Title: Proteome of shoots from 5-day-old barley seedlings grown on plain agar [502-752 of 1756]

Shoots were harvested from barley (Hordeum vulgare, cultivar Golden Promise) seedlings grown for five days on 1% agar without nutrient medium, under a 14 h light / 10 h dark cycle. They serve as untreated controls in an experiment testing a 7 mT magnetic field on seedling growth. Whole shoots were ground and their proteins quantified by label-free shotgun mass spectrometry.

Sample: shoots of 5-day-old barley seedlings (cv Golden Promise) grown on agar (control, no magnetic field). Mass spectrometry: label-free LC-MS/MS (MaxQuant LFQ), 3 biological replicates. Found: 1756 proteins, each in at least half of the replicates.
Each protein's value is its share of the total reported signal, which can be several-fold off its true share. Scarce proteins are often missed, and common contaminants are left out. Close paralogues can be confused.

- F2DCK8 60S ribosomal protein L36 [360 ppm]
- F2DC74 Predicted protein [360 ppm]
- A0A287HDC7 Uncharacterized protein [360 ppm]
- F2CSC0 Photosystem II 10 kDa polypeptide, chloroplastic [350 ppm]
- A0A287IRS6 Uncharacterized protein [350 ppm]
- A0A287E139 Succinate dehydrogenase [ubiquinone] flavoprotein subunit, mitochondrial [350 ppm]
- A0A287XD56 NAD-dependent epimerase/dehydratase domain-containing protein [350 ppm]
- rps8 30S ribosomal protein S8, chloroplastic [350 ppm]
- A0A287QAI4 Uncharacterized protein [350 ppm]
- A0A287SHI7 Uncharacterized protein [340 ppm]
- A0A287P736 Uncharacterized protein [340 ppm]
- A0A287TE83 Uncharacterized protein [340 ppm]
- A0A287RUW1 Proteasome subunit beta [340 ppm]
- F2DLC2 Proteasome subunit alpha type [340 ppm]
- A0A287MTX3 Histone H2A [340 ppm]
- F2D894 Proteasome subunit alpha type [340 ppm]
- F2D0U3 Predicted protein [340 ppm]
- M0WE81 Uncharacterized protein [340 ppm]
- F2DE91 Predicted protein [340 ppm]
- M0Z9Y8 Glutamate--cysteine ligase [340 ppm]
- M0X1K4 Plasma membrane intrinsic protein [340 ppm]
- F2DR57 Protein TIC 40, chloroplastic [330 ppm]
- A0A287GMY1 Eukaryotic translation initiation factor 3 subunit D [330 ppm]
- A0A287MYC1 Aminopeptidase [330 ppm]
- F2E2W5 tricin synthase [330 ppm]
- M0ZA58 Uncharacterized protein [330 ppm]
- F2CVN1 Predicted protein [330 ppm]
- M0Y0Y4 Uncharacterized protein [330 ppm]
- M0XHU1 Peroxidase [330 ppm]
- A0A287FI72 Uncharacterized protein [330 ppm]
- A0A287SNR6 RNA helicase [330 ppm]
- A0A287HT04 Pyruvate kinase [330 ppm]
- F2EEY9 ornithine carbamoyltransferase [320 ppm]
- M0WW19 Xylose isomerase [320 ppm]
- A0A287GZ65 Uncharacterized protein [320 ppm]
- A0A287VBM1 Acyl-coenzyme A oxidase [320 ppm]
- A0A287U537 ATP synthase subunit beta, chloroplastic [320 ppm]
- A0A287GHZ3 Uncharacterized protein [320 ppm]
- A0A287F6G3 Uncharacterized protein [320 ppm]
- F2DIT7 Predicted protein [320 ppm]
- M0X1Z2 Uncharacterized protein [320 ppm]
- M0X4B4 Uncharacterized protein [320 ppm]
- M0XYS7 Uncharacterized protein [320 ppm]
- F2E6U9 Purple acid phosphatase [310 ppm]
- A0A287HB98 Uncharacterized protein [310 ppm]
- A0A287VBD4 Uncharacterized protein [310 ppm]
- petB Cytochrome b6 [310 ppm]
- A0A287MCN0 Uncharacterized protein [310 ppm]
- F2EAU8 Predicted protein [310 ppm]
- A0A287DUS3 Uncharacterized protein [310 ppm]
- M0Y3W8 Peroxidase [310 ppm]
- F2DCE0 malate dehydrogenase (NADP(+)) [310 ppm]
- F2CWV0 Ribosomal protein L15 [310 ppm]
- M0UG18 Citrate synthase [310 ppm]
- PURA Adenylosuccinate synthetase, chloroplastic [300 ppm]
- A0A287SV50 Uncharacterized protein [300 ppm]
- A0A287N846 Uncharacterized protein [300 ppm]
- A0A287EI89 Uncharacterized protein [300 ppm]
- A0A287XCN1 Peroxiredoxin [300 ppm]
- A0A287UL30 Uncharacterized protein [300 ppm]
- A0A287NP77 Xyloglucan endotransglucosylase/hydrolase [300 ppm]
- F2DYI6 chitinase [300 ppm]
- A0A287US88 Uncharacterized protein [300 ppm]
- F2D8E6 Predicted protein [300 ppm]
- A0A287MLZ9 Uncharacterized protein [300 ppm]
- A0A287UMN5 Acetolactate synthase [300 ppm]
- M0YR50 Enoyl reductase (ER) domain-containing protein [300 ppm]
- A0A287LT80 Uncharacterized protein [290 ppm]
- A0A287MAR0 Uncharacterized protein [290 ppm]
- M0UVN4 Uncharacterized protein [290 ppm]
- LOC123410078 Eukaryotic translation initiation factor 4C [290 ppm]
- A0A287K0K5 Eukaryotic translation initiation factor 3 subunit A [290 ppm]
- F2DKR6 Predicted protein [290 ppm]
- A0A287US61 Pyruvate dehydrogenase E1 component subunit alpha [290 ppm]
- F2DQ10 26S proteasome non-ATPase regulatory subunit 2 homolog [290 ppm]
- LOC123428006 Predicted protein [290 ppm]
- F2DX89 Eukaryotic translation initiation factor 3 subunit J [290 ppm]
- A0A287WWA1 Uncharacterized protein [290 ppm]
- F2CQ53 Predicted protein [290 ppm]
- F2E797 ATP citrate synthase [290 ppm]
- F2D961 Lipoxygenase [290 ppm]
- A0A287U7L4 Uncharacterized protein [280 ppm]
- A0A287GFQ2 Uncharacterized protein [280 ppm]
- A0A287NYW2 Uroporphyrinogen decarboxylase [280 ppm]
- F2D0E0 Glucose-6-phosphate 1-epimerase [280 ppm]
- A0A287LY46 Uncharacterized protein [280 ppm]
- F2DAW8 Predicted protein [280 ppm]
- F2EDT9 4-aminobutyrate--pyruvate transaminase [280 ppm]
- F2DNM8 Predicted protein [280 ppm]
- M0YLV9 Argininosuccinate lyase [280 ppm]
- M0UW32 Uncharacterized protein [280 ppm]
- A0A287U0C3 Uncharacterized protein [280 ppm]
- A0A287HGA5 Uncharacterized protein [280 ppm]
- A0A287K155 Uncharacterized protein [280 ppm]
- F2CRC5 Uroporphyrinogen decarboxylase [280 ppm]
- F2EIB4 Predicted protein [280 ppm]
- F2DA15 Predicted protein [280 ppm]
- A0A287QC41 Protoporphyrinogen oxidase [280 ppm]
- LOC123426398 Predicted protein [280 ppm]
- A0A287EKE6 Uncharacterized protein [270 ppm]
- A0A287SUV6 Uncharacterized protein [270 ppm]
- A0A287P2M4 Uncharacterized protein [270 ppm]
- A0A287MZX6 Uncharacterized protein [270 ppm]
- A0A287THW9 Delta-aminolevulinic acid dehydratase [270 ppm]
- A0A287RRS2 Eukaryotic translation initiation factor 3 subunit E [270 ppm]
- A0A287F7Z9 Uncharacterized protein [270 ppm]
- A0A287ITT2 Isocitrate dehydrogenase [270 ppm]
- A0A287EUP1 Peroxidase [270 ppm]
- F2D4I8 Eukaryotic translation initiation factor 3 subunit F [270 ppm]
- A0A287PV69 Uncharacterized protein [270 ppm]
- A0A287NIL2 Uncharacterized protein [270 ppm]
- F2DHC4 Predicted protein [270 ppm]
- M0Y2T3 Uncharacterized protein [270 ppm]
- M0WQY8 Uncharacterized protein [270 ppm]
- M0UKN4 NADH-cytochrome b5 reductase [270 ppm]
- A0A287LG02 Uncharacterized protein [270 ppm]
- A0A287WNL3 Uncharacterized protein [270 ppm]
- A0A287MB57 Obg-like ATPase 1 [270 ppm]
- A0A287RUX2 Uncharacterized protein [260 ppm]
- A0A287UN18 Uncharacterized protein [260 ppm]
- A0A287R7K7 Uncharacterized protein [260 ppm]
- F2DKE0 hydroxycinnamoyl-CoA:5-hydroxyanthranilate N-hydroxycinnamoyltransferase [260 ppm]
- F2CX93 Predicted protein [260 ppm]
- F2DKX5 Malate dehydrogenase [260 ppm]
- M0YB36 Uncharacterized protein [250 ppm]
- A0A287K7K8 Uncharacterized protein [250 ppm]
- A0A287HR89 Uncharacterized protein [250 ppm]
- A0A287JEF8 Adenosylhomocysteinase [250 ppm]
- A0A287HQI0 Uncharacterized protein [250 ppm]
- A0A287KMB8 Reticulon-like protein [250 ppm]
- A0A287VMY8 Uncharacterized protein [250 ppm]
- LOC123406977 Dolichyl-diphosphooligosaccharide--protein glycosyltransferase 48 kDa subunit [250 ppm]
- A0A287WP26 Uncharacterized protein [250 ppm]
- A0A287HQG7 Succinate--CoA ligase [250 ppm]
- M0Y9X7 Elongation factor 1-alpha [250 ppm]
- M0Y7M1 Sulfurtransferase [250 ppm]
- A0A287SCX5 Strictosidine synthase conserved region domain-containing protein [250 ppm]
- M0XR84 Uncharacterized protein [250 ppm]
- M0YG07 Glycosyltransferase [250 ppm]
- A0A287H1L2 Uncharacterized protein [250 ppm]
- M0WZU2 Uncharacterized protein [250 ppm]
- A0A287GK38 Uncharacterized protein [250 ppm]
- A0A287PXN4 Uncharacterized protein [250 ppm]
- F2D2C4 Predicted protein [240 ppm]
- F2E4V3 Coatomer subunit epsilon [240 ppm]
- A0A287RLH3 Uncharacterized protein [240 ppm]
- F2CR92 Predicted protein [240 ppm]
- A0A287EAI5 Uncharacterized protein [240 ppm]
- A0A287G9M8 Uncharacterized protein [240 ppm]
- M0YXC5 Patatin [240 ppm]
- A0A287JBY6 Uncharacterized protein [240 ppm]
- M0Z810 Peroxidase [240 ppm]
- F2D406 Predicted protein [240 ppm]
- A0A287RPB1 Glucose-6-phosphate isomerase [240 ppm]
- A0A287PFC6 Glutamine synthetase [240 ppm]
- A0A287E9D1 Uncharacterized protein [240 ppm]
- A0A287EKD4 Uncharacterized protein [240 ppm]
- F2EBF8 Predicted protein [240 ppm]
- A0A287RBR8 Uncharacterized protein [240 ppm]
- A0A287F096 Malic enzyme [240 ppm]
- F2DDM9 dihydropyrimidine dehydrogenase (NADP(+)) [240 ppm]
- F2CUI5 Predicted protein [240 ppm]
- LOC123397978 Predicted protein [240 ppm]
- A0A287V4Y4 Uncharacterized protein [240 ppm]
- A0A287WRG3 60S ribosomal protein L13 [230 ppm]
- F2D779 Methyltransferase [230 ppm]
- F2D4W1 Peptidyl-prolyl cis-trans isomerase [230 ppm]
- F2D535 Predicted protein [230 ppm]
- F2DA22 Predicted protein [230 ppm]
- M0YTH4 Proline iminopeptidase [230 ppm]
- A0A287M5E0 Fructose-bisphosphate aldolase [230 ppm]
- A0A287NIG6 Uncharacterized protein [230 ppm]
- A0A287SMF7 Uncharacterized protein [230 ppm]
- A0A287WSE4 Uncharacterized protein [230 ppm]
- M0XCI1 Arginine decarboxylase [230 ppm]
- GATA Glutamyl-tRNA(Gln) amidotransferase subunit A, chloroplastic/mitochondrial [230 ppm]
- A0A287PQ22 Ribulose-phosphate 3-epimerase [230 ppm]
- F2D9X8 Predicted protein [230 ppm]
- LOC123409810 Peroxidase [230 ppm]
- A0A287MAN6 Uncharacterized protein [230 ppm]
- F2EGN2 GrpE protein homolog [230 ppm]
- F2D293 Predicted protein [230 ppm]
- A0A287V7T6 Uncharacterized protein [230 ppm]
- F2D829 Uncharacterized protein [230 ppm]
- M0V3P7 Uncharacterized protein [220 ppm]
- A0A287T0X1 Uncharacterized protein [220 ppm]
- F2D121 26S proteasome regulatory subunit 6B homolog [220 ppm]
- A0A287NC59 Uncharacterized protein [220 ppm]
- A0A287X085 Uncharacterized protein [220 ppm]
- F2DIL1 Ubiquitin carboxyl-terminal hydrolase [220 ppm]
- F2E048 Prohibitin [220 ppm]
- A0A287GTM4 ATP-dependent Clp protease proteolytic subunit [220 ppm]
- A0A287Q7M1 Malate dehydrogenase [220 ppm]
- rpl16 Uncharacterized protein [220 ppm]
- A0A287T9D0 Uncharacterized protein [220 ppm]
- A0A287TKK2 Uncharacterized protein [220 ppm]
- F2D6C1 alanine--glyoxylate transaminase [220 ppm]
- A0A287E155 Uncharacterized protein [220 ppm]
- F2CUJ6 Predicted protein [220 ppm]
- M0YC28 Uncharacterized protein [220 ppm]
- F2E8P3 adenylate kinase [220 ppm]
- A0A287ITA6 Polyadenylate-binding protein [220 ppm]
- M0VWF0 NADH dehydrogenase [ubiquinone] flavoprotein 1, mitochondrial [220 ppm]
- A0A287TDC6 Uncharacterized protein [220 ppm]
- A0A287X615 Uncharacterized protein [220 ppm]
- A0A287UED7 Uncharacterized protein [220 ppm]
- M0UUA7 Uncharacterized protein [220 ppm]
- F2E2D8 Predicted protein [220 ppm]
- A0A287RLW1 Uncharacterized protein [220 ppm]
- F2DSV5 Predicted protein [220 ppm]
- A0A287WRH2 Uncharacterized protein [210 ppm]
- F2CV33 Predicted protein [210 ppm]
- A0A287HUJ1 Uncharacterized protein [210 ppm]
- M0UX47 Uncharacterized protein [210 ppm]
- A0A287HB15 Uncharacterized protein [210 ppm]
- M0XHP8 Uncharacterized protein [210 ppm]
- M0YUD2 Uncharacterized protein [210 ppm]
- A0A287EKA2 Uncharacterized protein [210 ppm]
- A0A287IVR7 Uncharacterized protein [210 ppm]
- A0A287QVU9 Dihydrolipoamide acetyltransferase component of pyruvate dehydrogenase complex [210 ppm]
- A0A287T069 Uncharacterized protein [210 ppm]
- A0A287WMR9 Uncharacterized protein [210 ppm]
- A0A287EC76 Cellulose synthase [210 ppm]
- A0A287IM18 Uncharacterized protein [210 ppm]
- A0A287HTW2 Uncharacterized protein [210 ppm]
- LOC123443424 Predicted protein [200 ppm]
- A0A287MNQ2 Uncharacterized protein [200 ppm]
- A0A287IVC2 Uncharacterized protein [200 ppm]
- M0WRA3 Adenylosuccinate lyase [200 ppm]
- F2CRU1 Predicted protein [200 ppm]
- A0A287H2A2 40S ribosomal protein S6 [200 ppm]
- LOC123428052 UDP-arabinopyranose mutase [200 ppm]
- A0A287WHM1 Uncharacterized protein [200 ppm]
- LOC123411501 Predicted protein [200 ppm]
- A0A287HJJ5 Uncharacterized protein [200 ppm]
- F2E6K2 Predicted protein [200 ppm]
- A0A287QVG8 Uncharacterized protein [200 ppm]
- F2DI93 Predicted protein [200 ppm]
- M0ZCE0 Uncharacterized protein [200 ppm]
- M0XNN4 Adenylyl cyclase-associated protein [200 ppm]
- A0A287QML7 Uncharacterized protein [200 ppm]
- A0A287NA61 Uncharacterized protein [200 ppm]
- M0X7X1 Uncharacterized protein [200 ppm]
- A0A287W1Y8 Patatin [200 ppm]
- A0A287SZN7 Uncharacterized protein [200 ppm]
- F2DA67 Peptidylprolyl isomerase [200 ppm]
- A0A287S9N1 Pyruvate dehydrogenase E1 component subunit beta [200 ppm]
- A0A287PE35 Coatomer subunit gamma [200 ppm]
- A0A287SSV0 Alpha-mannosidase [200 ppm]
- A0A287ECP2 Uncharacterized protein [200 ppm]
- A0A1C9ZP01 NADH dehydrogenase [ubiquinone] iron-sulfur protein 2 [200 ppm]